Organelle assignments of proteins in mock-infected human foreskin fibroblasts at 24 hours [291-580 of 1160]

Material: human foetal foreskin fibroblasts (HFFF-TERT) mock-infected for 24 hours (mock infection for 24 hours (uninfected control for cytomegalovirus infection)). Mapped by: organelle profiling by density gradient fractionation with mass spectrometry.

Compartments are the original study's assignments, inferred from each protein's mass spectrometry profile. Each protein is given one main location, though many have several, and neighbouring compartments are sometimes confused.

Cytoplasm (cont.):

| gene name | accession | name | note |
| --- | --- | --- | --- |
| PFKP | Q01813 | ATP-dependent 6-phosphofructokinase, platelet type |  |
| PFN2 | P35080 | Profilin-2 |  |
| PGAM1 | P18669 | Phosphoglycerate mutase 1 |  |
| PGD | P52209 | 6-phosphogluconate dehydrogenase, decarboxylating |  |
| PGK1 | P00558 | Phosphoglycerate kinase 1 |  |
| PGLS | O95336 | 6-phosphogluconolactonase |  |
| PGM1 | P36871 | Phosphoglucomutase-1 |  |
| PHGDH | O43175 | D-3-phosphoglycerate dehydrogenase |  |
| PHLDA1 | Q8WV24 | Pleckstrin homology-like domain family A member 1 |  |
| PHLDA2 | Q53GA4 | Pleckstrin homology-like domain family A member 2 |  |
| PHPT1 | Q9NRX4 | 14 kDa phosphohistidine phosphatase |  |
| PITPNB | P48739 | Phosphatidylinositol transfer protein beta isoform | annotated in UniProt as Golgi and endoplasmic reticulum |
| PKM | P14618 | Pyruvate kinase PKM |  |
| PLCD1 | P51178 | 1-phosphatidylinositol 4,5-bisphosphate phosphodiesterase delta-1 |  |
| PLCD3 | Q8N3E9 | 1-phosphatidylinositol 4,5-bisphosphate phosphodiesterase delta-3 |  |
| PLEKHO2 | Q8TD55 | Pleckstrin homology domain-containing family O member 2 |  |
| PLIN3 | O60664 | Perilipin-3 |  |
| PLS3 | P13797 | Plastin-3 |  |
| PPA1 | Q15181 | Inorganic pyrophosphatase |  |
| PPIA | P62937 | Peptidyl-prolyl cis-trans isomerase A |  |
| PPP1CA | P62136 | Serine/threonine-protein phosphatase PP1-alpha catalytic subunit |  |
| PPP1CB | P62140 | Serine/threonine-protein phosphatase PP1-beta catalytic subunit |  |
| PPP2CA | P67775 | Serine/threonine-protein phosphatase 2A catalytic subunit alpha isoform |  |
| PPP2R1A | P30153 | Serine/threonine-protein phosphatase 2A 65 kDa regulatory subunit A alpha isoform |  |
| PPP3CB | P16298 | Serine/threonine-protein phosphatase 2B catalytic subunit beta isoform |  |
| PRDX1 | Q06830 | Peroxiredoxin-1 |  |
| PRDX2 | P32119 | Peroxiredoxin-2 |  |
| PRDX6 | P30041 | Peroxiredoxin-6 |  |
| PRKAA1 | Q13131 | 5'-AMP-activated protein kinase catalytic subunit alpha-1 |  |
| PRKACA | P17612 | cAMP-dependent protein kinase catalytic subunit alpha |  |
| PRKAR1A | P10644 | cAMP-dependent protein kinase type I-alpha regulatory subunit | annotated in UniProt as cell membrane |
| PRMT1 | Q99873 | Protein arginine N-methyltransferase 1 |  |
| PSAT1 | Q9Y617 | Phosphoserine aminotransferase |  |
| PSMA1 | P25786 | Proteasome subunit alpha type-1 |  |
| PSMA2 | P25787 | Proteasome subunit alpha type-2 |  |
| PSMA3 | P25788 | Proteasome subunit alpha type-3 |  |
| PSMA4 | P25789 | Proteasome subunit alpha type-4 |  |
| PSMA5 | P28066 | Proteasome subunit alpha type-5 |  |
| PSMA6 | P60900 | Proteasome subunit alpha type-6 |  |
| PSMA7 | O14818 | Proteasome subunit alpha type-7 |  |
| PSMB2 | P49721 | Proteasome subunit beta type-2 |  |
| PSMB4 | P28070 | Proteasome subunit beta type-4 |  |
| PSMB5 | P28074 | Proteasome subunit beta type-5 |  |
| PSMB7 | Q99436 | Proteasome subunit beta type-7 |  |
| PSMC2 | P35998 | 26S proteasome regulatory subunit 7 |  |
| PSMC3 | P17980 | 26S proteasome regulatory subunit 6A |  |
| PSMC5 | P62195 | 26S proteasome regulatory subunit 8 |  |
| PSMC6 | P62333 | 26S proteasome regulatory subunit 10B |  |
| PSMD1 | Q99460 | 26S proteasome non-ATPase regulatory subunit 1 |  |
| PSMD11 | O00231 | 26S proteasome non-ATPase regulatory subunit 11 |  |
| PSMD2 | Q13200 | 26S proteasome non-ATPase regulatory subunit 2 |  |
| PSMD5 | Q16401 | 26S proteasome non-ATPase regulatory subunit 5 |  |
| PSMD8 | P48556 | 26S proteasome non-ATPase regulatory subunit 8 |  |
| PSME1 | Q06323 | Proteasome activator complex subunit 1 |  |
| PSME2 | Q9UL46 | Proteasome activator complex subunit 2 |  |
| PSTPIP2 | Q9H939 | Proline-serine-threonine phosphatase-interacting protein 2 |  |
| PTGR1 | Q14914 | Prostaglandin reductase 1 |  |
| PTPA | Q15257 | Serine/threonine-protein phosphatase 2A activator |  |
| PYGB | P11216 | Glycogen phosphorylase, brain form |  |
| RAB10 | P61026 | Ras-related protein Rab-10 |  |
| RAB18 | Q9NP72 | Ras-related protein Rab-18 | annotated in UniProt as endoplasmic reticulum and Golgi |
| RAB22A | Q9UL26 | Ras-related protein Rab-22A |  |
| RACK1 | P63244 | Small ribosomal subunit protein RACK1 |  |
| RAD23B | P54727 | UV excision repair protein RAD23 homolog B |  |
| RAN | P62826 | GTP-binding nuclear protein Ran |  |
| RANBP1 | P43487 | Ran-specific GTPase-activating protein |  |
| RANGAP1 | P46060 | Ran GTPase-activating protein 1 |  |
| RAP1GDS1 | P52306 | Rap1 GTPase-GDP dissociation stimulator 1 |  |
| RARS1 | P54136 | Arginine--tRNA ligase, cytoplasmic |  |
| RETREG3 | Q86VR2 | Reticulophagy regulator 3 | annotated in UniProt as endoplasmic reticulum |
| RHEB | Q15382 | GTP-binding protein Rheb |  |
| RHOC | P08134 | Rho-related GTP-binding protein RhoC | annotated in UniProt as cell membrane and cleavage furrow |
| RIN1 | Q13671 | Ras and Rab interactor 1 |  |
| RNH1 | P13489 | Ribonuclease inhibitor |  |
| ROCK1 | Q13464 | Rho-associated protein kinase 1 |  |
| RPGRIP1 | Q96KN7 | X-linked retinitis pigmentosa GTPase regulator-interacting protein 1 | annotated in UniProt as cell projection and cilium |
| RPS16 | P62249 | Small ribosomal subunit protein uS9 |  |
| RPS19 | P39019 | Small ribosomal subunit protein eS19 |  |
| RPS21 | P63220 | Small ribosomal subunit protein eS21 |  |
| RPS25 | P62851 | Small ribosomal subunit protein eS25 |  |
| RPS27A | P62979 | Ubiquitin-ribosomal protein eS31 fusion protein |  |
| RPS3 | P23396 | Small ribosomal subunit protein uS3 |  |
| RPSA | P08865 | Small ribosomal subunit protein uS2 |  |
| RUVBL1 | Q9Y265 | RuvB-like 1 |  |
| RUVBL2 | Q9Y230 | RuvB-like 2 |  |
| S100A10 | P60903 | Protein S100-A10 |  |
| S100A11 | P31949 | Protein S100-A11 |  |
| S100A13 | Q99584 | Protein S100-A13 |  |
| S100A16 | Q96FQ6 | Protein S100-A16 |  |
| S100A6 | P06703 | Protein S100-A6 |  |
| SAR1A | Q9NR31 | Small COPII coat GTPase SAR1A |  |
| SARS1 | P49591 | Serine--tRNA ligase, cytoplasmic |  |
| SCRN1 | Q12765 | Secernin-1 |  |
| SEC13 | P55735 | Protein SEC13 homolog |  |
| SEC23A | Q15436 | Protein transport protein Sec23A |  |
| SEC24D | O94855 | Protein transport protein Sec24D |  |
| SELENBP1 | Q13228 | Methanethiol oxidase |  |
| SERINC1 | Q9NRX5 | Serine incorporator 1 | annotated in UniProt as endoplasmic reticulum |
| SERINC3 | Q13530 | Serine incorporator 3 |  |
| SFN | P31947 | 14-3-3 protein sigma |  |
| SH2D4A | Q9H788 | SH2 domain-containing protein 4A |  |
| SH3BGRL | O75368 | Adapter SH3BGRL |  |
| SH3BGRL3 | Q9H299 | SH3 domain-binding glutamic acid-rich-like protein 3 |  |
| SH3GLB1 | Q9Y371 | Endophilin-B1 |  |
| SLC9A7 | Q96T83 | Sodium/hydrogen exchanger 7 | annotated in UniProt as Golgi and recycling endosome membrane |
| SMS | P52788 | Spermine synthase |  |
| SMURF2 | Q9HAU4 | E3 ubiquitin-protein ligase SMURF2 |  |
| SNX1 | Q13596 | Sorting nexin-1 | annotated in UniProt as endosome membrane and Golgi |
| SNX2 | O60749 | Sorting nexin-2 | annotated in UniProt as early endosome membrane and cell projection |
| SNX3 | O60493 | Sorting nexin-3 |  |
| SOD1 | P00441 | Superoxide dismutase [Cu-Zn] |  |
| SRI | P30626 | Sorcin |  |
| SRM | P19623 | Spermidine synthase |  |
| ST13 | P50502 | Hsc70-interacting protein |  |
| STAM | Q92783 | Signal transducing adapter molecule 1 |  |
| STAM2 | O75886 | Signal transducing adapter molecule 2 |  |
| STAT1 | P42224 | Signal transducer and activator of transcription 1-alpha/beta |  |
| STIP1 | P31948 | Stress-induced-phosphoprotein 1 |  |
| STK10 | O94804 | Serine/threonine-protein kinase 10 | annotated in UniProt as cell membrane |
| STMN2 | Q93045 | Stathmin-2 |  |
| STRAP | Q9Y3F4 | Serine-threonine kinase receptor-associated protein |  |
| SYNGR2 | O43760 | Synaptogyrin-2 |  |
| TAGLN | Q01995 | Transgelin |  |
| TAGLN2 | P37802 | Transgelin-2 |  |
| TALDO1 | P37837 | Transaldolase |  |
| TARS1 | P26639 | Threonine--tRNA ligase 1, cytoplasmic |  |
| TAX1BP1 | Q86VP1 | Tax1-binding protein 1 |  |
| TAX1BP3 | O14907 | Tax1-binding protein 3 |  |
| TBC1D10B | Q4KMP7 | TBC1 domain family member 10B |  |
| TBCA | O75347 | Tubulin-specific chaperone A |  |
| TBCB | Q99426 | Tubulin-folding cofactor B |  |
| TCP1 | P17987 | T-complex protein 1 subunit alpha |  |
| TFRC | P02786 | Transferrin receptor protein 1 | annotated in UniProt as cell membrane and melanosome |
| TGFB1I1 | O43294 | Transforming growth factor beta-1-induced transcript 1 protein |  |
| TGFBR2 | P37173 | TGF-beta receptor type-2 | annotated in UniProt as cell membrane and membrane raft |
| TKT | P29401 | Transketolase |  |
| TMEM87B | Q96K49 | Transmembrane protein 87B | annotated in UniProt as Golgi |
| TMSB10 | P63313 | Thymosin beta-10 |  |
| TNS3 | Q68CZ2 | Tensin-3 | annotated in UniProt as cell junction and focal adhesion |
| TOLLIP | Q9H0E2 | Toll-interacting protein |  |
| TOM1 | O60784 | Target of Myb1 membrane trafficking protein |  |
| TOM1L2 | Q6ZVM7 | TOM1-like protein 2 |  |
| TP53I11 | O14683 | Tumor protein p53-inducible protein 11 | annotated in UniProt as membrane |
| TPD52L2 | O43399 | Tumor protein D54 |  |
| TPI1 | P60174 | Triosephosphate isomerase |  |
| TPM3 | P06753 | Tropomyosin alpha-3 chain |  |
| TPM4 | P67936 | Tropomyosin alpha-4 chain |  |
| TPT1 | P13693 | Translationally-controlled tumor protein |  |
| TRAPPC3 | O43617 | Trafficking protein particle complex subunit 3 | annotated in UniProt as Golgi and endoplasmic reticulum |
| TRIM23 | P36406 | E3 ubiquitin-protein ligase TRIM23 |  |
| TSG101 | Q99816 | Tumor susceptibility gene 101 protein |  |
| TSN | Q15631 | Translin |  |
| TUBA1C | Q9BQE3 | Tubulin alpha-1C chain |  |
| TUBB | P07437 | Tubulin beta chain |  |
| TUBB2A | Q13885 | Tubulin beta-2A chain |  |
| TUBB3 | Q13509 | Tubulin beta-3 chain |  |
| TUBB4B | P68371 | Tubulin beta-4B chain |  |
| TUBB6 | Q9BUF5 | Tubulin beta-6 chain |  |
| TWF1 | Q12792 | Twinfilin-1 |  |
| TXN | P10599 | Thioredoxin |  |
| TXNL1 | O43396 | Thioredoxin-like protein 1 |  |
| TXNRD1 | Q16881 | Thioredoxin reductase 1, cytoplasmic |  |
| UBA1 | P22314 | Ubiquitin-like modifier-activating enzyme 1 |  |
| UBE2D3 | P61077 | Ubiquitin-conjugating enzyme E2 D3 | annotated in UniProt as cell membrane and endosome membrane |
| UBE2L3 | P68036 | Ubiquitin-conjugating enzyme E2 L3 |  |
| UBE2M | P61081 | NEDD8-conjugating enzyme Ubc12 |  |
| UBE2N | P61088 | Ubiquitin-conjugating enzyme E2 N |  |
| UBTD1 | Q9HAC8 | Ubiquitin domain-containing protein 1 |  |
| UCHL1 | P09936 | Ubiquitin carboxyl-terminal hydrolase isozyme L1 |  |
| UCHL3 | P15374 | Ubiquitin carboxyl-terminal hydrolase isozyme L3 |  |
| UFM1 | P61960 | Ubiquitin-fold modifier 1 |  |
| UGDH | O60701 | UDP-glucose 6-dehydrogenase |  |
| UGP2 | Q16851 | UTP--glucose-1-phosphate uridylyltransferase |  |
| USO1 | O60763 | General vesicular transport factor p115 |  |
| USP14 | P54578 | Ubiquitin carboxyl-terminal hydrolase 14 |  |
| USP5 | P45974 | Ubiquitin carboxyl-terminal hydrolase 5 |  |
| VAT1 | Q99536 | Synaptic vesicle membrane protein VAT-1 homolog |  |
| VBP1 | P61758 | Prefoldin subunit 3 |  |
| VCL | P18206 | Vinculin |  |
| VCP | P55072 | Transitional endoplasmic reticulum ATPase |  |
| VIM | P08670 | Vimentin |  |
| VPS13C | Q709C8 | Intermembrane lipid transfer protein VPS13C | annotated in UniProt as mitochondrion and lipid droplet |
| VPS26A | O75436 | Vacuolar protein sorting-associated protein 26A |  |
| VPS29 | Q9UBQ0 | Vacuolar protein sorting-associated protein 29 |  |
| VPS35 | Q96QK1 | Vacuolar protein sorting-associated protein 35 |  |
| VWA5A | O00534 | von Willebrand factor A domain-containing protein 5A |  |
| WARS1 | P23381 | Tryptophan--tRNA ligase, cytoplasmic |  |
| WASF2 | Q9Y6W5 | Actin-binding protein WASF2 |  |
| WDR1 | O75083 | WD repeat-containing protein 1 |  |
| XPO1 | O14980 | Exportin-1 |  |
| YARS1 | P54577 | Tyrosine--tRNA ligase, cytoplasmic |  |
| YKT6 | O15498 | Synaptobrevin homolog YKT6 |  |
| YWHAB | P31946 | 14-3-3 protein beta/alpha |  |
| YWHAE | P62258 | 14-3-3 protein epsilon |  |
| YWHAG | P61981 | 14-3-3 protein gamma |  |
| YWHAQ | P27348 | 14-3-3 protein theta |  |
| YWHAZ | P63104 | 14-3-3 protein zeta/delta |  |
| ZDHHC2 | Q9UIJ5 | Palmitoyltransferase ZDHHC2 | annotated in UniProt as postsynaptic density and postsynaptic recycling endosome membrane |
| ZYX | Q15942 | Zyxin |  |

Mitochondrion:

| gene | protein id | description | note |
| --- | --- | --- | --- |
| ABAT | P80404 | 4-aminobutyrate aminotransferase, mitochondrial |  |
| ABCB7 | O75027 | Iron-sulfur clusters transporter ABCB7, mitochondrial |  |
| ACAA2 | P42765 | 3-ketoacyl-CoA thiolase, mitochondrial |  |
| ACAD9 | Q9H845 | Complex I assembly factor ACAD9, mitochondrial |  |
| ACADM | P11310 | Medium-chain specific acyl-CoA dehydrogenase, mitochondrial |  |
| ACOT13 | Q9NPJ3 | Acyl-coenzyme A thioesterase 13 |  |
| ACOT2 | P49753 | Acyl-coenzyme A thioesterase 2, mitochondrial |  |
| ACOT9 | Q9Y305 | Acyl-coenzyme A thioesterase 9, mitochondrial |  |
| ACSF2 | Q96CM8 | Medium-chain acyl-CoA ligase ACSF2, mitochondrial |  |
| AFG3L2 | Q9Y4W6 | Mitochondrial inner membrane m-AAA protease component AFG3L2 |  |
| AGK | Q53H12 | Acylglycerol kinase, mitochondrial |  |
| AIFM1 | O95831 | Apoptosis-inducing factor 1, mitochondrial |  |
| AK2 | P54819 | Adenylate kinase 2, mitochondrial |  |
| AK3 | Q9UIJ7 | GTP:AMP phosphotransferase AK3, mitochondrial |  |
| ALDH18A1 | P54886 | Delta-1-pyrroline-5-carboxylate synthase |  |
| ALDH1L2 | Q3SY69 | Mitochondrial 10-formyltetrahydrofolate dehydrogenase |  |
| ALDH2 | P05091 | Aldehyde dehydrogenase, mitochondrial |  |
| ALDH4A1 | P30038 | Delta-1-pyrroline-5-carboxylate dehydrogenase, mitochondrial |  |
| ALDH6A1 | Q02252 | Methylmalonate-semialdehyde/malonate-semialdehyde dehydrogenase [acylating], mitochondrial |  |
| ALDH7A1 | P49419 | Alpha-aminoadipic semialdehyde dehydrogenase |  |
| APOO | Q9BUR5 | MICOS complex subunit MIC26 |  |
| ARMC10 | Q8N2F6 | Armadillo repeat-containing protein 10 |  |
| ARMCX3 | Q9UH62 | Armadillo repeat-containing X-linked protein 3 |  |
| ATAD1 | Q8NBU5 | Outer mitochondrial transmembrane helix translocase |  |
| ATAD3A | Q9NVI7 | ATPase family AAA domain-containing protein 3A |  |
| ATP5F1A | P25705 | ATP synthase F(1) complex subunit alpha, mitochondrial |  |
| ATP5F1B | P06576 | ATP synthase F(1) complex subunit beta, mitochondrial |  |
| ATP5F1C | P36542 | ATP synthase F(1) complex subunit gamma, mitochondrial |  |
| ATP5F1D | P30049 | ATP synthase F(1) complex subunit delta, mitochondrial |  |
| ATP5F1E | P56381 | ATP synthase F(1) complex subunit epsilon, mitochondrial |  |
| ATP5IF1 | Q9UII2 | ATPase inhibitor, mitochondrial |  |
| ATP5MG | O75964 | ATP synthase F(0) complex subunit g, mitochondrial |  |
| ATP5MK | Q96IX5 | ATP synthase F(0) complex subunit k, mitochondrial |  |
| ATP5PB | P24539 | ATP synthase peripheral stalk subunit b, mitochondrial |  |
| ATP5PD | O75947 | ATP synthase peripheral stalk subunit d, mitochondrial |  |
| ATP5PF | P18859 | ATP synthase peripheral stalk subunit F6, mitochondrial |  |
| ATP5PO | P48047 | ATP synthase peripheral stalk subunit OSCP, mitochondrial |  |
| ATPAF2 | Q8N5M1 | ATP synthase mitochondrial F1 complex assembly factor 2 |  |
| BCL2L13 | Q9BXK5 | Bcl-2-like protein 13 |  |
| BCS1L | Q9Y276 | Mitochondrial chaperone BCS1 |  |
| BPHL | Q86WA6 | Serine hydrolase BPHL |  |
| C1QBP | Q07021 | Complement component 1 Q subcomponent-binding protein, mitochondrial |  |
| C8orf82 | Q6P1X6 | UPF0598 protein C8orf82 |  |
| CARS2 | Q9HA77 | Probable cysteine--tRNA ligase, mitochondrial |  |
| CCDC51 | Q96ER9 | Mitochondrial potassium channel |  |
| CHCHD6 | Q9BRQ6 | MICOS complex subunit MIC25 |  |
| CISD1 | Q9NZ45 | CDGSH iron-sulfur domain-containing protein 1 |  |
| CKAP5 | Q14008 | Cytoskeleton-associated protein 5 | annotated in UniProt as cytoplasm and cytoskeleton |
| CLPP | Q16740 | ATP-dependent Clp protease proteolytic subunit, mitochondrial |  |
| CLPX | O76031 | ATP-dependent clpX-like chaperone, mitochondrial |  |
| COA3 | Q9Y2R0 | Cytochrome c oxidase assembly factor 3 homolog, mitochondrial |  |
| COA4 | Q9NYJ1 | Cytochrome c oxidase assembly factor 4 homolog, mitochondrial |  |
| COA6 | Q5JTJ3 | Cytochrome c oxidase assembly factor 6 homolog |  |
| CORO7 | P57737 | Coronin-7 | annotated in UniProt as Golgi and cytoplasmic vesicle |
| COX14 | Q96I36 | Cytochrome c oxidase assembly protein COX14 |  |
| COX20 | Q5RI15 | Cytochrome c oxidase assembly protein COX20, mitochondrial |  |
| COX4I1 | P13073 | Cytochrome c oxidase subunit 4 isoform 1, mitochondrial |  |
| COX5A | P20674 | Cytochrome c oxidase subunit 5A, mitochondrial |  |
| COX5B | P10606 | Cytochrome c oxidase subunit 5B, mitochondrial |  |
| COX6B1 | P14854 | Cytochrome c oxidase subunit 6B1 |  |
| COX6C | P09669 | Cytochrome c oxidase subunit 6C |  |
| COX7A2 | P14406 | Cytochrome c oxidase subunit 7A2, mitochondrial |  |
| COX7A2L | O14548 | Cytochrome c oxidase subunit 7A2-like, mitochondrial |  |
| COX7C | P15954 | Cytochrome c oxidase subunit 7C, mitochondrial |  |
| CPOX | P36551 | Oxygen-dependent coproporphyrinogen-III oxidase, mitochondrial |  |
| CPT2 | P23786 | Carnitine O-palmitoyltransferase 2, mitochondrial |  |
| CRAT | P43155 | Carnitine O-acetyltransferase |  |
| CS | O75390 | Citrate synthase, mitochondrial |  |
| CYB5R1 | Q9UHQ9 | NADH-cytochrome b5 reductase 1 | annotated in UniProt as membrane |
| CYC1 | P08574 | Cytochrome c1, heme protein, mitochondrial |  |
| DAP3 | P51398 | Small ribosomal subunit protein mS29 |  |
| DARS2 | Q6PI48 | Aspartate--tRNA ligase, mitochondrial |  |
| DBT | P11182 | Lipoamide acyltransferase component of branched-chain alpha-keto acid dehydrogenase complex, mitochondrial |  |
| DCXR | Q7Z4W1 | L-xylulose reductase | annotated in UniProt as membrane |
| DECR1 | Q16698 | 2,4-dienoyl-CoA reductase [(3E)-enoyl-CoA-producing], mitochondrial |  |
| DIABLO | Q9NR28 | Diablo IAP-binding mitochondrial protein |  |
| DLAT | P10515 | Dihydrolipoyllysine-residue acetyltransferase component of pyruvate dehydrogenase complex, mitochondrial |  |
| DLD | P09622 | Dihydrolipoyl dehydrogenase, mitochondrial |  |
| DLST | P36957 | Dihydrolipoyllysine-residue succinyltransferase component of 2-oxoglutarate dehydrogenase complex, mitochondrial |  |
| DNAJC11 | Q9NVH1 | DnaJ homolog subfamily C member 11 |  |
| DNAJC30 | Q96LL9 | DnaJ homolog subfamily C member 30, mitochondrial |  |
| EARS2 | Q5JPH6 | Nondiscriminating glutamyl-tRNA synthetase EARS2, mitochondrial |  |
| ECH1 | Q13011 | Delta(3,5)-Delta(2,4)-dienoyl-CoA isomerase, mitochondrial |  |
| ECHS1 | P30084 | Enoyl-CoA hydratase, mitochondrial |  |
| ECI1 | P42126 | Enoyl-CoA delta isomerase 1, mitochondrial |  |
| ELAC2 | Q9BQ52 | Zinc phosphodiesterase ELAC protein 2 |  |
| ETFB | P38117 | Electron transfer flavoprotein subunit beta |  |
| ETFDH | Q16134 | Electron transfer flavoprotein-ubiquinone oxidoreductase, mitochondrial |  |
| EXOG | Q9Y2C4 | Nuclease EXOG, mitochondrial |  |
| FAHD1 | Q6P587 | Oxaloacetate tautomerase FAHD1, mitochondrial |  |
| FAM136A | Q96C01 | Protein FAM136A |  |